## Oryctolagus cuniculus KTN1 Kinectin 1

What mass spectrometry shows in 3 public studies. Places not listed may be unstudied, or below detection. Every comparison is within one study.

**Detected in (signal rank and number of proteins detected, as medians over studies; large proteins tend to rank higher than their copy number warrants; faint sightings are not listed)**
- heart left ventricle: rank 270 of 4300 (1 study)
- liver: rank 520 of 800 (1 study)

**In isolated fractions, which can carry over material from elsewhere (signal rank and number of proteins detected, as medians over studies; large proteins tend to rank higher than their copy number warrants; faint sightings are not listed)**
- brain, extracellular vesicles: rank 340 of 1600 (1 study)